## Q8SDF3 PHIKZ009 in Pseudomonas phage phiKZ

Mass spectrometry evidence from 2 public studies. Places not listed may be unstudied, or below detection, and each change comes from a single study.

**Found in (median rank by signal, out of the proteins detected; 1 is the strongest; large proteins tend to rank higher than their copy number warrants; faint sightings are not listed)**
cultured cells (Pseudomonas aeruginosa with Pseudomonas phage phiKZ)	no. 860 of 3000 (2 studies, 540 to 1200)
cultured cells	no. 1900 of 3300 (1 study)

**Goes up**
Pseudomonas aeruginosa cells grown in culture; phiKZ infection (5 min) vs uninfected, without Juk: 2.6x (n=3)

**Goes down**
Pseudomonas aeruginosa cells grown in culture; Juk-expressing vs Juk-lacking cells, both infected with phiKZ for 5 min: 2x (n=3)